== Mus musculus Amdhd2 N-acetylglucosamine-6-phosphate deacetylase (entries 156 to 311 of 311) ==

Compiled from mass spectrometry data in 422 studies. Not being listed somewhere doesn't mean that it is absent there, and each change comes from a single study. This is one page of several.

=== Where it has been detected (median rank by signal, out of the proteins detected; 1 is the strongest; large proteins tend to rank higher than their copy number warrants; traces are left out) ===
  calvaria; #2600 of 4600 (1 study)
  intestinal organoids; #2900 of 5300 (2 studies, 2400 to 3300)
  somites; #3400 of 7500 (1 study)
  fibroblasts; #3500 of 7900 (1 study)
  activated B cells; #3500 of 7800 (2 studies, 3300 to 3600)
  Th2 cells; #3300 of 7200 (2 studies, 2400 to 4200)
  posterior presomitic mesoderm; #3400 of 7400 (1 study)
  spleen T cells; #2300 of 3300 (1 study)
  NIH-3T3 cells; #3300 of 6800 (3 studies, 2200 to 4500)
  Hoxb8 progenitor cells; #2800 of 4800 (1 study)
  preCFU-E bone marrow progenitors; #2700 of 4400 (1 study)
  Ba/F3 cells; #2800 of 4900 (1 study)
  hematopoietic progenitor cells; #3200 of 6600 (1 study)
  retina; #2800 of 4800 (7 studies, 2400 to 4500)
  anterior presomitic mesoderm; #3500 of 7500 (1 study)
  dorsal root ganglion; #3800 of 8800 (2 studies, 3500 to 4100)
  forebrain; #3500 of 7600 (1 study)
  hippocampal neurons; #3500 of 7300 (2 studies, 3400 to 3600)
  naive CD8+ T cells; #2800 of 4700 (2 studies, 2800 to 2900)
  brain; #3400 of 6900 (15 studies, middle half 3000 to 3800)
  CGR8 cells; #3200 of 6000 (1 study)
  skeletal muscle; #2700 of 4200 (4 studies, 1400 to 4200)
  cortical neurons; #3300 of 6200 (2 studies, 3000 to 3500)
  aorta; #2900 of 4800 (1 study)
  embryonic cerebral cortex; #3100 of 5300 (1 study)
  neuroblastoma tumor; #3800 of 8200 (2 studies, 2700 to 4900)
  skin fibroblasts; #3100 of 5400 (1 study)
  tenocytes; #3400 of 6200 (1 study)
  glomerular endothelial cells; #2700 of 4000 (1 study)
  preMegE bone marrow progenitors; #2800 of 4200 (1 study)
  pancreatic epithelial cells; #3200 of 5400 (1 study)
  activated CD4+ T cells; #3000 of 4600 (2 studies, 2900 to 3100)
  marginal zone B cells; #3100 of 4900 (1 study)
  kidney medullary cells; #2900 of 4200 (1 study)
  splenic marginal zone B cells; #3100 of 4900 (1 study)
  prefrontal cortex; #3500 of 6200 (1 study)
  MutuDC cells; #3300 of 5200 (1 study)
  retinal progenitor cells; #3100 of 4700 (1 study)
  midbrain; #3300 of 5100 (1 study)
  soleus muscle; #3300 of 5100 (2 studies, 3200 to 3400)
  thoracic aorta; #4100 of 7900 (1 study)
  CD8+ T cells; #3900 of 6900 (8 studies, middle half 3100 to 4200)
  peritoneal exudate cells; #3300 of 4700 (1 study)
  heart; #4000 of 6800 (2 studies, 3600 to 4300)
  cerebral cortex; #4000 of 6900 (4 studies, 2300 to 4700)
  CD4+ T cells; #4000 of 7100 (7 studies, 2000 to 4900)
  striatum; #3500 of 5400 (6 studies, 2400 to 5500)
  spleen B cells; #3700 of 5900 (2 studies, 3300 to 4100)
  stomach; #4300 of 7700 (3 studies, 3600 to 4500)
  hepatocytes; #4400 of 7700 (2 studies, 4000 to 4800)
  head; #3900 of 5800 (1 study)
  cardiac outflow tract; #4100 of 6200 (1 study)
  lymph node T cells; #4400 of 7000 (1 study)
  primary neurons; #5200 of 9200 (1 study)
  thalamus; #5100 of 8800 (1 study)
  hepatoma cells; #5100 of 8600 (1 study)

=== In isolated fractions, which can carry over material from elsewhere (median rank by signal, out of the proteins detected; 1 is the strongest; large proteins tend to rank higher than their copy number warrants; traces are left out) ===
  bone marrow neutrophils, neutrophil extracellular traps; #990 of 4600 (1 study)
  small intestinal epithelial cells, cytosol; #1100 of 4900 (1 study)
  bone marrow, cytoplasm; #1500 of 7300 (1 study)
  bone marrow neutrophils, neutrophil extracellular traps (Mus musculus with SFTS virus); #1200 of 4200 (1 study)
  gonadal white adipocytes, culture medium; #1600 of 6900 (1 study)
  C2C12 cells, cytoplasm; #2000 of 6900 (1 study)
  brain microvessels, microvascular fragments; #2600 of 9100 (1 study)

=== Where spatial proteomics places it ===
  cytoplasm; liver

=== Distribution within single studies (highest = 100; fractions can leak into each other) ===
  kidney 100, liver 44, brain 43
  cultured microglia 100, BV-2 cells 36, microglia 27
  kidney 100, liver 59, brain 42
  kidney 100, subcutaneous white adipose tissue 46, bone marrow 45, gonadal adipose tissue 42, down to heart 12
  sciatic nerve 100, dorsal root ganglion 69, dorsal spinal cord 42, paw skin 31
  fractions of neural stem cells: cytosol 100, whole 42, nucleus 16

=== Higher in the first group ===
  trametinib plus nintedanib (3 days) vs untreated, in secreted proteins in concentrated culture supernatant of mouse 9091 pancreatic cancer cells: 2.6× (n=3)
  trametinib plus nintedanib (7 days) vs untreated, in secreted proteins in concentrated culture supernatant of mouse 9091 pancreatic cancer cells: 2.2× (n=3)
  rapamycin vs no rapamycin, both with anti-IgM + anti-CD40 + IL-4, in primary B cells from mouse lymph nodes, activated in culture: 2.2× (n=3)
  Tmed10 knockout vs non-targeting control sgRNA, in anti-CD3-activated CD8 T cells from spleens of OT-I/Cas9 mice, expanded in culture: 1.6× (n=6)
  lysolecithin lesion at 7 dpi vs no injection, in corpus callosum of mice: 1.5× (n=4)
  lysolecithin lesion at 14 dpi vs no injection, in corpus callosum of mice: 1.6× (n=5)
  CHIR99021 only (PD0325901 withdrawn) for 3 days vs 2iL, in mouse E14Tg2a embryonic stem cells: 1.7× (n=3)
  PD0325901 only (CHIR99021 withdrawn) for 3 days vs 2iL, in mouse E14Tg2a embryonic stem cells: 1.5× (n=3)
  4 weeks high-fat diet then 4 weeks chow vs 8 weeks regular chow, in epididymal visceral white adipose tissue of mice: 7.5× (n=5)
  50 nM rapamycin (40 h) vs DMSO in control cells, in mouse EPP2 pancreatic cancer cells with doxycycline-induced Cas9: 1.5× (n=5)
  Ctu1 knockout vs control, both with 50 nM rapamycin, in mouse EPP2 pancreatic cancer cells with doxycycline-induced Cas9: 1.5× (n=5)
  Elp3 knockout vs control, both with 50 nM rapamycin, in mouse EPP2 pancreatic cancer cells with doxycycline-induced Cas9: 1.6× (n=5)
  50 nM rapamycin (40 h) vs DMSO in Ctu1 knockout cells, in mouse EPP2 pancreatic cancer cells with doxycycline-induced Cas9: 2.1× (n=5)
  50 nM rapamycin (40 h) vs DMSO in Elp3 knockout cells, in mouse EPP2 pancreatic cancer cells with doxycycline-induced Cas9: 2× (n=5)
  medium from Atg7 knockout adipocytes vs medium from wild type adipocytes, both on high-fat diet, in medium conditioned for 24 h by gonadal white adipose tissue adipocytes from high-fat-diet-fed mice: 1.6× (n=4)
  differentiated enterocyte-like state (Wnt inhibition with IWP-2) vs crypt-like state (Wnt stimulation with CHIR99021), in mini-gut organoids grown from mouse Lgr5+ intestinal stem cells in Matrigel: 1.9× (n=3)
  differentiated (Wnt inhibition, IWP-2) vs crypt-like (Wnt stimulation, CHIR99021), in mini-gut organoids grown in Matrigel from mouse Lgr5+ intestinal stem cells: 1.9× (n=3)
  ethanol vs untreated, in Bbs4 knockout cells, in mouse kidney medullary (KM) cells: 2.2× (n=3)
  liver-specific Lonp1 knockout vs wild type, in liver of mice: 2.6× (n=3)
  hepatocyte-specific Atg7 knockout vs control, in cytoplasmic fraction of livers from 3-month-old C57BL/6 mice: 2.4×
  hepatocyte Atg7 knockout with p62 S351A vs control, in cytoplasmic fraction of livers from 3-month-old C57BL/6 mice: 1.8×
  IgE, IL-4 and IL-33 vs untreated, in cultured primary mouse mast cells: 1.6× (n=4)
  day 21 vs day 7 of osteogenic differentiation, in matrix vesicles isolated from extracellular matrix of MC3T3-E1 mouse osteoblast cultures: 1.4× (n=3)
  lean-mouse adipocyte EVs (ultracentrifugation) vs vehicle, in SILAC heavy-labelled mouse MIN6 insulinoma cells: 1.5× (n=4)
  4F mini-oocytes (day 21) vs in vivo fully grown oocytes, in oocyte-like cells (mini-oocytes) induced in culture from mouse embryonic stem cells vs fully grown oocytes collected from ovaries of mice: 1.5× (n=3)
  postnatal day 21 vs day 15, in oocytes isolated from mouse ovaries: 1.6× (n=6)
  BB94 vs DMSO, in conditioned medium of cultured pancreatic cancer cells derived from KPCP mouse tumors: 1.7× (n=3)
  beta-cell Vps41 knockout vs floxed control, in pancreatic islets of female mice: 2.8× (n=3)
  round spermatids vs late diplotene spermatocytes, in sorted male germ cells from mouse testis: 1.5× (n=3)
  human aromatase overexpression (AROM+) vs wild type, in testis of 11-month-old male mice: 1.9× (n=3)

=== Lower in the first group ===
  LPS + IL-4 stimulation vs naive, in primary B cells from mouse lymph nodes, activated in culture: 1.8× (n=3)
  activated vs naive, in primary B cells from mouse lymph nodes: 2.7× (n=3)
  LPS and IL-4 (24 h) vs naive, in CD19+ B cells sorted from lymph nodes of adult C57BL/6 mice: 1.6× (n=3)
  TLR9 ligand added vs none, in wild-type B cells stimulated with anti-IgM and anti-CD40, in splenic CD23+ B cells from mice, purified and stimulated in vitro: 1.4× (n=4)
  anti-CD40 + IL-4 (40 h) vs naive, in B cells purified from lymph nodes of adult C57BL/6 mice: 2.1× (n=3)
  anti-IgM + anti-CD40 (40 h) vs naive, in B cells purified from lymph nodes of adult C57BL/6 mice: 2.8× (n=3)
  anti-IgM + IL-4 (40 h) vs naive, in B cells purified from lymph nodes of adult C57BL/6 mice: 1.6× (n=3)
  high-fat diet vs normal chow diet, in interscapular brown adipose tissue of mice: 1.4× (n=4)
  CD3/CD28 activation for 24 h vs non-stimulated, empty vector, in primary CD4+ T cells from mice transduced with an empty vector: 1.7× (n=4)
  CD3/CD28 activation for 48 h vs non-stimulated, empty vector, in primary CD4+ T cells from mice transduced with an empty vector: 2.3× (n=4)
  CD3/CD28 stimulation for 48 h vs not stimulated, Foxk1 knockout, in CD8+ T cells from wild-type mice: 2.8× (n=4)
  wild-type C. rodentium-attached cells (6 dpi) vs uninfected, in EpCAM+ colonic epithelial cells sorted from distal colon of C57BL/6 mice: 2.2× (n=3)
  CRM12 C. rodentium-attached cells (6 dpi) vs uninfected, in EpCAM+ colonic epithelial cells sorted from distal colon of C57BL/6 mice: 2.2× (n=3)
  C. rodentium-attached vs non-attached cells, CRM12 infection at 6 dpi, in EpCAM+ colonic epithelial cells sorted from distal colon of C57BL/6 mice: 1.5× (n=3)
  CYLD-deficient vs wild-type, day 3 of reprogramming, in mouse embryonic fibroblasts and early iPSC colonies during reprogramming with Yamanaka factors: 2.2× (n=3)
  CYLD-deficient vs wild-type, day 4 of reprogramming, in mouse embryonic fibroblasts and early iPSC colonies during reprogramming with Yamanaka factors: 3.5× (n=3)
  24 h of epiblast-like cell induction vs untreated, in mouse embryonic stem cells (E14TG2a) differentiated towards epiblast-like cells: 1.6× (n=4)
  48 h of epiblast-like cell induction vs untreated, in mouse embryonic stem cells (E14TG2a) differentiated towards epiblast-like cells: 2.6× (n=4)
  72 h of epiblast-like cell induction vs untreated, in mouse embryonic stem cells (E14TG2a) differentiated towards epiblast-like cells: 2.1× (n=4)
  serum/LIF steady state vs 2iL ground state, in mouse E14Tg2a embryonic stem cells: 3× (n=3)
  epiblast-like stem cells (72 h) vs 2iL ground state, in mouse E14Tg2a embryonic stem cells: 3.1× (n=3)
  2iL to serum/LIF for 3 days vs 2iL, in mouse E14Tg2a embryonic stem cells: 3.2× (n=3)
  2iL to serum/LIF for 7 days vs 2iL, in mouse E14Tg2a embryonic stem cells: 2.1× (n=3)
  epiblast-like cells (48 h differentiation) vs naive embryonic stem cells, both wild type, in epiblast-like cells differentiated for 48 h from mouse J1 embryonic stem cells vs naive mouse J1 embryonic stem cells cultured in 2i/LIF: 2.1× (n=3)
  48 h vs 0 h, in mouse embryonic stem cell-derived gastruloids: 4.2× (n=3)
  72 h vs 0 h, in mouse embryonic stem cell-derived gastruloids: 2.3× (n=3)
  96 h vs 0 h, in mouse embryonic stem cell-derived gastruloids: 1.9× (n=3)
  120 h vs 0 h, in mouse embryonic stem cell-derived gastruloids: 1.7× (n=3)
  LPS (6 h) vs untreated, in immortalized mouse macrophages (wild type): 2.2× (n=3)
  LPS (6 h) vs untreated, in MARCKS knockout cells, in immortalized mouse macrophages with CRISPR MARCKS knockout: 1.6× (n=3)
  LPS (24 h) vs untreated, in MARCKS knockout cells, in immortalized mouse macrophages with CRISPR MARCKS knockout: 1.7× (n=3)
  wild-type Citrobacter rodentium infection vs uninfected, in intestinal epithelial cells isolated from the colon of mice: 1.8× (n=2)
  unilateral ureteral obstruction vs sham operation, in kidney of adult mice: 2.8× (n=5)
  SEKI melanoma xenograft cachexia vs tumour-free controls, females, in liver of BALB/c nude mice: 1.4× (n=2)
  SEKI melanoma xenograft cachexia vs tumour-free controls, males, in liver of BALB/c nude mice: 1.4× (n=2)
  p62 T352A knock-in vs p62 wild type, both with hepatocyte Atg7 knockout, in cytoplasmic fraction of livers from 3-month-old C57BL/6 mice: 2.1×
  low arginine vs normal arginine medium, both with DMSO, in mouse MBEC4 brain microvascular endothelial cells: 1.9× (n=3)
  low arginine vs normal arginine medium, both with GCN2iB, in mouse MBEC4 brain microvascular endothelial cells: 1.6× (n=3)
  24 h activation with anti-CD3/CD28 vs resting, young mice, in naive CD4+ T cells purified from spleens of mice: 2× (n=3)
  cycloheximide vs control, in mouse NIH/3T3 fibroblasts: 1.5× (n=4)
  Erk1 R84S vs wild-type Erk1, day 3, in NIH3T3 mouse fibroblast stable clones expressing human Erk1: 2.7× (n=3)
  postnatal day 5 vs day 2, in oocytes isolated from mouse ovaries: 1.8× (n=6)
  Mov10l1 conditional knockout vs littermate control, in testes of adult mice: 2.8× (n=5)

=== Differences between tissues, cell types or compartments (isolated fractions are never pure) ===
  dorsal spinal cord vs dorsal root ganglia, in Mus musculus: 1.6× lower (n=6)
  kidney vs brain, in Mus musculus: 2.3× higher (n=2)
  kidney vs brain, in Mus musculus: 2.4× higher (n=2)
  kidney vs liver, ZT4, in Mus musculus nuclear extract: 3.2× higher (n=3)
  kidney vs liver, ZT7, in Mus musculus nuclear extract: 4.2× higher (n=3)
  kidney vs liver, ZT10, in Mus musculus nuclear extract: 3.4× higher (n=3)
  Lgr5-high cells vs Lgr5-low cells, in Mus musculus: 1.7× lower (n=12)
  liver vs brain, in Mus musculus: 1.4× higher (n=2)
  lung vs liver, ZT7, in Mus musculus nuclear extract: 4.6× higher (n=3)
  nucleus vs whole cell input, in mouse neural stem cells: 2.6× lower (n=4)
  nucleus vs cytosol, in mouse neural stem cells: 6.3× lower (n=4)
  sorted mast cells vs total peritoneal exudate cells, in Mus musculus: 1.8× higher (n=6)
  thymus vs spleen, in Mus musculus: 2.7× lower (n=3)